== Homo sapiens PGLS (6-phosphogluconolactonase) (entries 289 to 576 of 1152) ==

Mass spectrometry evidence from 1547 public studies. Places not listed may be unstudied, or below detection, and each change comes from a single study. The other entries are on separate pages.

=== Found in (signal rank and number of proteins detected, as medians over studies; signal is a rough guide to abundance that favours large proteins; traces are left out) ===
- thymus: rank 600 of 3100 (1 study)
- adipose-derived stem cells: rank 600 of 3100 (1 study)
- blood platelets: rank 480 of 1900 (3 studies, 350 to 1100)
- THP-1 cells: rank 720 of 4400 (18 studies, middle half 400 to 920)
- CD8+ T cells: rank 560 of 2600 (3 studies, 510 to 710)
- low-grade serous ovarian carcinoma cell lines: rank 810 of 5500 (1 study)
- AGS cells: rank 790 of 5300 (3 studies, 680 to 830)
- perirhinal cortex: rank 770 of 4900 (1 study)
- bone marrow mesenchymal stem cells: rank 690 of 4000 (3 studies, 160 to 2900)
- ovary: rank 660 of 3600 (2 studies, 470 to 850)
- colorectal tumor: rank 700 of 4000 (5 studies, 660 to 840)
- frontal lobe: rank 600 of 3000 (1 study)
- epidermis: rank 520 of 2300 (3 studies, 380 to 870)
- CD4+CCR6+ T cells: rank 780 of 5000 (1 study)
- MOLT-4 cells: rank 830 of 5600 (2 studies, 680 to 980)
- IMR-90 cells: rank 960 of 7500 (1 study)
- liver: rank 760 of 4700 (21 studies, middle half 630 to 1000)
- SQ20B cells: rank 630 of 3200 (1 study)
- bone marrow stromal cells: rank 590 of 2800 (2 studies, 350 to 830)
- Purkinje cells: rank 650 of 3400 (1 study)
- Caki-2 cells: rank 510 of 2100 (2 studies, 400 to 620)
- Huh7 cells: rank 940 of 7000 (12 studies, middle half 580 to 2000)
- wound fluid: rank 310 of 750 (1 study)
- T-REx-293 cells: rank 940 of 7100 (2 studies, 870 to 1000)
- Mono-Mac-6 cells: rank 870 of 6000 (1 study)
- liver sinusoidal endothelial cells: rank 930 of 6800 (1 study)
- Huh7 cells (Homo sapiens with Zika virus): rank 480 of 1800 (1 study)
- Hs68 cells: rank 380 of 1200 (1 study)
- meningioma: rank 450 of 1600 (2 studies, 270 to 640)
- pluripotent stem cell-derived neurons: rank 720 of 4100 (1 study)
- upper respiratory tract swabs (Homo sapiens with Severe acute respiratory syndrome coronavirus 2): rank 400 of 1200 (1 study)
- primary hepatocytes: rank 800 of 4900 (3 studies, 640 to 810)
- bone marrow leukemic blasts: rank 530 of 2200 (1 study)
- U1 cells (Homo sapiens with Human immunodeficiency virus 1): rank 920 of 6400 (1 study)
- esophagus: rank 780 of 4600 (4 studies, 630 to 1300)
- glomeruli: rank 460 of 1600 (3 studies, 310 to 520)
- kidney: rank 600 of 2700 (10 studies, middle half 560 to 930)
- HCCLM3 cells: rank 880 of 5800 (1 study)
- iPSC-derived neural stem cells: rank 450 of 1500 (1 study)
- white blood cells: rank 530 of 2100 (2 studies, 100 to 960)
- meibomian gland carcinoma cells: rank 710 of 3800 (1 study)
- myoblasts: rank 600 of 2700 (2 studies, 590 to 610)
- CD8+ CAR-T cells: rank 930 of 6400 (1 study)
- skin: rank 650 of 3200 (12 studies, middle half 500 to 910)
- colon mucosa: rank 710 of 3700 (4 studies, 410 to 970)
- myoblasts (Homo sapiens with Zika virus): rank 670 of 3300 (1 study)
- KARPAS-45 cells: rank 680 of 3400 (1 study)
- dermal microvascular endothelial cells: rank 960 of 6700 (2 studies, 870 to 1000)
- temporal cortex: rank 810 of 4800 (2 studies, 650 to 970)
- monocytes (Homo sapiens with Zika virus): rank 630 of 2800 (1 study)
- lung: rank 680 of 3400 (9 studies, middle half 570 to 790)
- cerebellum: rank 720 of 3700 (5 studies, 690 to 1400)
- platelets: rank 660 of 3100 (7 studies, 390 to 1200)
- OE19 cells: rank 670 of 3200 (1 study)
- VCaP cells: rank 930 of 6300 (2 studies, 520 to 1300)
- differentiated neural progenitor cells: rank 910 of 5900 (1 study)
- monocyte-derived macrophages: rank 730 of 3900 (10 studies, middle half 470 to 940)
- frontal cortex: rank 700 of 3500 (6 studies, 590 to 820)
- U937 cells: rank 870 of 5400 (6 studies, 550 to 1000)
- SKM-1 cells: rank 920 of 6000 (1 study)
- RT-112 cells: rank 600 of 2600 (2 studies, 190 to 1000)
- tumor interstitial fluid: rank 440 of 1400 (2 studies, 270 to 610)
- ML-2 cells: rank 900 of 5800 (1 study)
- SK-N-SH cells (Homo sapiens with Severe acute respiratory syndrome coronavirus 2): rank 810 of 4600 (1 study)
- 2-cell embryo: rank 930 of 6100 (1 study)
- patient-derived tumoroids: rank 970 of 6600 (1 study)
- EBC-1 cells: rank 840 of 5000 (2 studies, 720 to 970)
- testicular peritubular cells: rank 600 of 2600 (2 studies, 490 to 720)
- hepatocytes: rank 710 of 3500 (7 studies, 430 to 1200)
- SUM159PT cells: rank 900 of 5600 (5 studies, 400 to 2600)
- SNU-475 cells: rank 380 of 1000 (1 study)
- H460 cells: rank 970 of 6500 (1 study)
- sputum: rank 450 of 1400 (4 studies, 320 to 580)
- DKFZ-BT40 cells: rank 900 of 5600 (1 study)
- 786-O cells: rank 480 of 1600 (3 studies, 99 to 820)
- A549 cells: rank 940 of 6200 (30 studies, middle half 680 to 1300)
- iPSC-derived podocytes: rank 700 of 3400 (1 study)
- KM12SM cells: rank 980 of 6700 (1 study)
- CD4+ T cells: rank 870 of 5200 (4 studies, 590 to 2400)
- stem cell-derived cardiomyocyte aggregates: rank 760 of 4000 (1 study)
- A431/CCKBR cells: rank 720 of 3500 (1 study)
- lymphoma cell lines: rank 1200 of 9100 (1 study)
- fibroblasts (Homo sapiens with human cytomegalovirus): rank 990 of 6600 (1 study)
- hESC-derived organoids: rank 1000 of 7200 (1 study)
- leukocytes: rank 360 of 880 (1 study)
- brainstem: rank 770 of 4000 (1 study)
- umbilical cord blood: rank 570 of 2200 (1 study)
- COR-L24 cells: rank 1100 of 8500 (1 study)
- Hep3B2.1-7 cells: rank 990 of 6600 (1 study)
- NCI-H1650 cells: rank 710 of 3300 (1 study)
- SD-1 cells: rank 930 of 5700 (1 study)
- pancreatic tumor epithelium: rank 690 of 3200 (1 study)
- colon submucosa/wall: rank 680 of 3000 (1 study)
- pancreatic stellate cells: rank 630 of 2600 (2 studies, 580 to 680)
- cerebral cortex: rank 840 of 4600 (6 studies, 110 to 1800)
- HepG2 cells: rank 960 of 6000 (20 studies, middle half 760 to 1400)
- WI-38 cells: rank 620 of 2500 (1 study)
- cardiac organoids: rank 900 of 5200 (2 studies, 580 to 1200)
- enteroids: rank 980 of 6300 (1 study)
- OPM-2 cells: rank 1100 of 8100 (1 study)
- glioma stem cells: rank 1000 of 7000 (3 studies, 810 to 1500)
- HEK293T cells: rank 890 of 5100 (46 studies, middle half 710 to 1300)
- uterine fluid: rank 610 of 2400 (1 study)
- SU-DIPGXIII cells: rank 640 of 2600 (1 study)
- Ramos cells: rank 840 of 4500 (5 studies, 560 to 1100)
- OCI cells: rank 670 of 2900 (1 study)
- iris: rank 660 of 2800 (1 study)
- CFPAC-1 cells: rank 590 of 2200 (2 studies, 540 to 640)
- RS4;11 cells: rank 960 of 5800 (1 study)
- saliva: rank 360 of 810 (8 studies, middle half 340 to 480)
- pancreas: rank 760 of 3600 (6 studies, 390 to 1200)
- stratum corneum: rank 750 of 3500 (1 study)
- HSB-2 cells: rank 730 of 3300 (1 study)
- germinal vesicle oocytes: rank 990 of 6000 (1 study)
- IGROV1 cells: rank 920 of 5200 (1 study)
- BJ fibroblasts: rank 640 of 2500 (1 study)
- CCRF-CEM cells: rank 770 of 3600 (1 study)
- peripheral blood AML blasts: rank 950 of 5500 (1 study)
- Caki-1 cells: rank 680 of 2800 (2 studies, 480 to 870)
- white matter: rank 650 of 2600 (5 studies, 300 to 2400)
- olfactory bulb: rank 710 of 3000 (2 studies, 450 to 960)
- DU145 cells: rank 1000 of 6200 (2 studies, 830 to 1200)
- SUP-T1 cells: rank 670 of 2700 (2 studies, 520 to 810)
- OV81.2 cells: rank 1100 of 7200 (1 study)
- Hs 766T cells: rank 630 of 2400 (2 studies, 610 to 650)
- NT2 cells: rank 1000 of 6100 (2 studies, 930 to 1100)
- placenta: rank 520 of 1600 (3 studies, 490 to 820)
- iPSC-derived neural stem cells (Homo sapiens with Zika virus): rank 500 of 1500 (1 study)
- LX-2 cells: rank 1100 of 7300 (2 studies, 900 to 1300)
- subcutaneous adipose tissue: rank 720 of 3100 (4 studies, 410 to 880)
- hepatocyte spheroids: rank 730 of 3200 (3 studies, 540 to 1000)
- P12-ICHIKAWA cells: rank 750 of 3300 (1 study)
- gastric tumor tissue immune cells: rank 520 of 1600 (1 study)
- sweat: rank 390 of 920 (2 studies, 390 to 400)
- H9 embryonic stem cells: rank 880 of 4600 (1 study)
- CD34+ bone marrow cells: rank 830 of 4100 (1 study)
- NB4 cells: rank 910 of 4900 (2 studies, 630 to 1200)
- BT-474 cells: rank 1000 of 5800 (4 studies, 610 to 1900)
- naive B cells: rank 760 of 3300 (2 studies, 530 to 980)
- carotid atherosclerotic plaque: rank 730 of 3000 (2 studies, 540 to 920)
- LNCaP-abl cells: rank 580 of 1900 (1 study)
- epithelium overlying fibroblastic foci: rank 670 of 2500 (1 study)
- HepaRG cells: rank 630 of 2200 (3 studies, 620 to 720)
- A549-ACE2 cells (Homo sapiens with Severe acute respiratory syndrome-related coronavirus): rank 1000 of 5700 (1 study)
- 1321N1 cells: rank 1400 of 11000 (1 study)
- mammary gland: rank 410 of 950 (1 study)
- Panc 10.05 cells: rank 990 of 5500 (1 study)
- HepAD38 cells: rank 890 of 4400 (1 study)
- SK-HEP-1 cells: rank 820 of 3600 (1 study)
- temporal lobe: rank 830 of 3800 (1 study)
- LP-1 cells: rank 1200 of 8100 (1 study)
- MO3.13 cells: rank 580 of 1800 (4 studies, 280 to 970)
- trophectoderm stem cells: rank 740 of 3000 (1 study)
- induced pluripotent stem cells: rank 1100 of 7000 (20 studies, middle half 840 to 2000)
- LS180 cells: rank 1400 of 11000 (1 study)
- HEK293 cells: rank 1000 of 5500 (51 studies, middle half 700 to 1500)
- SK-N-BE(2)-C cells: rank 940 of 4700 (1 study)
- GP2d cells: rank 1100 of 6200 (1 study)
- articular cartilage: rank 850 of 3800 (2 studies, 320 to 1400)
- LUHMES cells: rank 940 of 4700 (2 studies, 740 to 1100)
- OECM-1 cells: rank 1100 of 6700 (1 study)
- epidermal keratinocytes: rank 700 of 2600 (2 studies, 670 to 720)
- anus: rank 700 of 2600 (1 study)
- bronchial epithelial cells (Homo sapiens with Severe acute respiratory syndrome-related coronavirus): rank 1000 of 5400 (1 study)
- NCI-H1975 cells: rank 1000 of 5500 (2 studies, 990 to 1100)
- C1R cells: rank 650 of 2200 (1 study)
- HUVEC-CS cells: rank 1100 of 5900 (1 study)
- induced regulatory T cells: rank 820 of 3500 (1 study)
- neural stem cell spheroids: rank 710 of 2600 (1 study)
- PL45 cells: rank 690 of 2500 (1 study)
- PEER cells: rank 810 of 3400 (1 study)
- PNT1A cells: rank 1000 of 5300 (1 study)
- HMEC-1 cells: rank 800 of 3300 (1 study)
- SK-N-SH cells (Homo sapiens with Japanese encephalitis virus): rank 790 of 3200 (1 study)
- hepatic stellate cells: rank 1100 of 6400 (1 study)
- TT cells: rank 1300 of 8100 (1 study)
- SIG-M5 cells: rank 1100 of 5800 (1 study)
- ovarian carcinoma: rank 930 of 4400 (1 study)
- iPSC-derived myoblasts: rank 1100 of 5700 (1 study)
- H226 cells: rank 790 of 3100 (1 study)
- KGN cells: rank 900 of 4100 (3 studies, 340 to 1200)
- iPSC-derived midbrain progenitor cells: rank 1100 of 6700 (1 study)
- HFFF-TERT fibroblasts: rank 1200 of 6900 (2 studies, 590 to 1800)
- urinary bladder: rank 780 of 3100 (2 studies, 650 to 920)
- adipocytes: rank 860 of 3700 (2 studies, 720 to 1000)
- bronchial epithelial cells (Homo sapiens with Severe acute respiratory syndrome coronavirus 2): rank 1000 of 5400 (1 study)
- MIA PaCa-2 cells: rank 1000 of 5100 (13 studies, middle half 770 to 1300)
- A549-ACE2 cells (Homo sapiens with Severe acute respiratory syndrome coronavirus 2): rank 1000 of 5400 (2 studies, 1000 to 1100)
- SW480 cells: rank 1100 of 6500 (9 studies, middle half 900 to 1600)
- T cells: rank 820 of 3300 (6 studies, 450 to 2900)
- MNT-1 cells: rank 1100 of 5800 (2 studies, 870 to 1300)
- JSQ-3 cells: rank 810 of 3300 (1 study)
- amniotic fluid cells: rank 600 of 1800 (3 studies, 430 to 1300)
- colorectal cancer organoids: rank 970 of 4600 (4 studies, 540 to 1700)
- kidney organoids: rank 890 of 3800 (2 studies, 280 to 1500)
- iPSC-derived neuronal cells: rank 1300 of 7600 (1 study)
- MOLT-16 cells: rank 830 of 3400 (1 study)
- coronary artery smooth muscle cells: rank 860 of 3600 (2 studies, 790 to 940)
- intrahepatic cholangiocarcinoma cell lines: rank 740 of 2700 (1 study)
- HFFF-TERT fibroblasts (Homo sapiens with Vaccinia virus): rank 1200 of 6900 (2 studies, 630 to 1800)
- cortical plate: rank 730 of 2600 (1 study)
- A549-ACE2 cells: rank 1100 of 5400 (2 studies, 990 to 1100)
- SK-N-BE(2) cells (Homo sapiens with Human alphaherpesvirus 3): rank 1100 of 5600 (1 study)
- amnion: rank 670 of 2100 (1 study)
- pericytes (Homo sapiens with Severe acute respiratory syndrome coronavirus 2): rank 1200 of 6500 (1 study)
- C3A cells: rank 850 of 3400 (1 study)
- SK-N-SH cells (Homo sapiens with West Nile virus): rank 820 of 3200 (1 study)
- Huh7 cells (Homo sapiens with Poliovirus): rank 620 of 1800 (1 study)
- motor cortex: rank 810 of 3000 (1 study)
- endometrial organoids: rank 480 of 1100 (1 study)
- ACH-3P cells: rank 740 of 2600 (1 study)
- cultured cancer cells: rank 1300 of 8300 (1 study)
- trophoblast stem cells: rank 1100 of 5200 (2 studies, 770 to 1400)
- lung airway cells: rank 570 of 1500 (1 study)
- parietal cortex: rank 890 of 3700 (1 study)
- Ewing sarcoma xenograft tumors (Homo sapiens with Mus musculus): rank 1100 of 5600 (1 study)
- internal thoracic artery endothelial cells: rank 810 of 3000 (1 study)
- thyroid: rank 650 of 1900 (3 studies, 630 to 880)
- blastocyst: rank 1100 of 5800 (1 study)
- premotor cortex: rank 900 of 3700 (1 study)
- iPSC-derived cardiomyocyte differentiation culture: rank 980 of 4400 (1 study)
- LNCaP cells: rank 1100 of 6000 (7 studies, 730 to 1500)
- SNU-C5 cells (Homo sapiens with Escherichia coli): rank 1400 of 9100 (1 study)
- pheochromocytoma cells: rank 890 of 3600 (1 study)
- T47D cells: rank 970 of 4300 (8 studies, middle half 840 to 1400)
- colon: rank 980 of 4300 (8 studies, middle half 880 to 1000)
- A549-hACE2 cells: rank 1200 of 6700 (1 study)
- NB1 cells: rank 1400 of 8300 (2 studies, 900 to 1800)
- retina: rank 950 of 4100 (2 studies, 690 to 1200)
- bile: rank 670 of 2000 (2 studies, 440 to 910)
- SiHa cells (Homo sapiens with Human papillomavirus type 16): rank 940 of 3900 (1 study)
- semen: rank 420 of 780 (1 study)
- HBEC3-KT cells: rank 1000 of 4600 (1 study)
- SH-SY5Y cells: rank 1300 of 7100 (15 studies, middle half 830 to 1600)
- Ewing sarcoma cells: rank 1300 of 7300 (1 study)
- A673 cells: rank 1200 of 5900 (2 studies, 400 to 1900)
- RPTEC/TERT1 cells: rank 870 of 3300 (2 studies, 780 to 960)
- sperm: rank 870 of 3300 (8 studies, middle half 740 to 1000)
- ME-1 cells: rank 1100 of 5800 (1 study)
- A549-hACE2 cells (Homo sapiens with Severe acute respiratory syndrome coronavirus 2): rank 1200 of 6700 (1 study)
- H1688 cells: rank 710 of 2200 (1 study)
- RD cells: rank 1300 of 7700 (2 studies, 910 to 1800)
- tonsil: rank 920 of 3600 (2 studies, 690 to 1100)
- LOUCY cells: rank 930 of 3600 (1 study)
- SW620 cells: rank 1100 of 5000 (6 studies, 580 to 1700)
- RPE1 cells: rank 850 of 3000 (5 studies, 580 to 1500)
- Panc-1 cells: rank 1100 of 5300 (7 studies, 670 to 1700)
- vertebra: rank 1200 of 5700 (1 study)
- SNU-387 cells: rank 1200 of 6300 (2 studies, 240 to 2200)
- Huh1 cells: rank 1200 of 5900 (2 studies, 730 to 1600)
- thrombus: rank 650 of 1800 (2 studies, 590 to 710)
- UT-7 cells: rank 1200 of 5900 (1 study)
- pancreatic neuroendocrine neoplasm: rank 1300 of 7000 (1 study)
- pericytes (Homo sapiens with Human immunodeficiency virus 1 with Severe acute respiratory syndrome coronavirus 2): rank 1200 of 6500 (1 study)
- HAP1 cells: rank 1300 of 7000 (12 studies, middle half 940 to 1800)
- SNU-C5 cells: rank 1400 of 8000 (1 study)
- left ventricle: rank 1100 of 5000 (5 studies, 610 to 1400)
- small intestine epithelium: rank 460 of 890 (1 study)
- right atrium: rank 1100 of 5200 (2 studies, 1000 to 1200)
- occipital cortex: rank 960 of 3800 (1 study)
- left atrium: rank 1100 of 5300 (1 study)
- SK-N-SH cells: rank 900 of 3300 (1 study)
- MDA-MB-231 cells: rank 1000 of 4200 (39 studies, middle half 670 to 1300)
- mural thrombus: rank 660 of 1700 (1 study)
- lymphoblastoid cells: rank 940 of 3600 (2 studies, 520 to 1400)
- MKN cells: rank 740 of 2200 (1 study)
- bone marrow reticulocytes: rank 660 of 1700 (1 study)
- HFF-1 cells (Homo sapiens with Monkeypox virus): rank 870 of 3000 (1 study)
- UPMD2 cells: rank 890 of 3200 (1 study)
- Calu-3 cells (Homo sapiens with Severe acute respiratory syndrome coronavirus 2): rank 1400 of 7400 (4 studies, 580 to 2000)
- Calu-3 cells: rank 1400 of 7400 (2 studies, 580 to 2200)
- DLD-1 cells: rank 1000 of 4200 (8 studies, middle half 960 to 1300)
- tumor pericytes: rank 1200 of 5600 (1 study)
- LN-229 cells: rank 850 of 2900 (1 study)
- MCF-7 cells: rank 1100 of 4400 (34 studies, middle half 790 to 1200)
- infrarenal aorta: rank 770 of 2300 (1 study)
- BT-20 cells: rank 1200 of 6000 (2 studies, 310 to 2200)
- H1975 cells: rank 880 of 3000 (1 study)
- tumor: rank 1300 of 6200 (1 study)
- HaCaT cells: rank 760 of 2200 (10 studies, middle half 590 to 940)
- iPSC-derived endothelial cells: rank 1300 of 6700 (1 study)
- middle temporal gyrus: rank 930 of 3200 (1 study)
- Burkitt lymphoma tumor: rank 1100 of 4900 (1 study)
- spleen: rank 920 of 3200 (1 study)
- JeKo-1 cells: rank 1200 of 5500 (1 study)
- OMM2.5 cells: rank 940 of 3400 (1 study)
- OKF6/TERT1 cells: rank 1100 of 4100 (1 study)
- A-498 cells: rank 1200 of 5300 (2 studies, 860 to 1500)